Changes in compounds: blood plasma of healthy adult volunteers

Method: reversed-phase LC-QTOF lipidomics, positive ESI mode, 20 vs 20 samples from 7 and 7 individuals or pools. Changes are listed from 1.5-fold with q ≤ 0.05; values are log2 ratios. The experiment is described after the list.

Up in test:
Metabolite,Log2 ratio,Replicates agreeing
TG 42:2,+4.9,20/20
TG 48:4,+4.0,20/20
TG 42:1,+4.0,20/20
TG 44:2,+3.7,20/20
TG 46:2,+3.6,20/20
TG 48:3,+3.3,20/20
TG 48:5,+3.1,20/20
TG 44:1,+3.1,20/20
TG 46:1,+3.0,20/20
TG 40:1,+2.9,20/20
TG 46:4,+2.9,20/20
TG 44:0,+2.7,20/20
TG 40:0,+2.5,20/20
TG 56:2,+2.5,20/20
TG 42:0,+2.5,20/20
TG 42:3,+2.4,20/20
TG 58:3,+2.4,20/20
TG 46:3,+2.3,20/20
TG 60:2,+2.3,20/20
TG 60:3,+2.2,20/20
TG 58:1,+2.0,20/20
TG 56:1,+2.0,20/20
TG 58:2,+1.9,20/20
TG 59:2,+1.8,20/20
TG 59:3,+1.8,19/20
TG 48:2,+1.8,20/20
TG 54:5,+1.7,20/20
TG 54:4,+1.7,20/20
TG 50:6,+1.6,19/20
TG 56:3,+1.5,20/20
TG 54:1,+1.5,20/20
TG 54:2,+1.5,20/20
TG 60:1,+1.5,19/20
TG 62:3,+1.4,20/20
TG 60:4,+1.4,19/20
TG 57:2,+1.4,20/20
TG 54:3,+1.3,20/20
TG 56:0,+1.3,19/20
TG 56:4,+0.9,19/20
LPE 18:2,+0.9,20/20
PE 34:2,+0.7,20/20

The comparison: 2 h vs 0 h after a control-fat meal. Healthy adults ate a test meal made with a control fat blend of corn, safflower, sunflower and extra-virgin olive oils, and plasma drawn 2 hours later was compared with plasma from the same fasting volunteers just before the meal. Lipids were measured by reversed-phase LC-MS in positive mode. After a fatty meal, absorbed fat enters the bloodstream as triacylglycerol-rich chylomicrons.

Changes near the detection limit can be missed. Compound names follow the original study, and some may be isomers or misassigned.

The rises are dominated by triacylglycerols, which fits intestinal secretion of dietary fat as chylomicrons. The biggest increases are in species with short total acyl chains (TG 40:0 to TG 48:5), which are scarce in fasting plasma, alongside long species with few double bonds such as TG 56:1 to TG 60:3. The 20 replicates per group are repeat test days from 7 volunteers.